Ciliogenesis and planar polarity effector 1 (CPLANE1) in Homo sapiens

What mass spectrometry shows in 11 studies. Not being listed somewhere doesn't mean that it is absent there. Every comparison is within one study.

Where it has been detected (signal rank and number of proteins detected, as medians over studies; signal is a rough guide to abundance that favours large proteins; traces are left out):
* heart left ventricle [no. 1400 of 2500 (1 study)]
* HEK293 cells [no. 4600 of 8600 (2 studies, 3600 to 5700)]
* T-REx-293 cells [no. 4800 of 8900 (1 study)]
* bone marrow plasma cells [no. 4100 of 5900 (1 study)]
* endothelial colony forming cells [no. 5700 of 8300 (1 study)]
* D283 Med cells [no. 6400 of 9600 (1 study)]
* 1321N1 cells [no. 7500 of 11000 (1 study)]

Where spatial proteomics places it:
* cytosol (UniProt gives membrane and cell projection) [HEK293 cells]

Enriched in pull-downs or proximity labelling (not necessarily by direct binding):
* APEX2 proximity-labelling streptavidin pull-downs from human HEK293 Flp-In T-REx cells; APEX2-ULK1 vs APEX2 alone, both with non-targeting siRNA: quantified only in APEX2-ULK1, control siRNA (n=3)
* anti-FLAG pull-downs from human HEK293T cells; FLAG-USP19 pull-down vs FLAG-MXRA8 pull-down: quantified only in USP19 bait (n=4)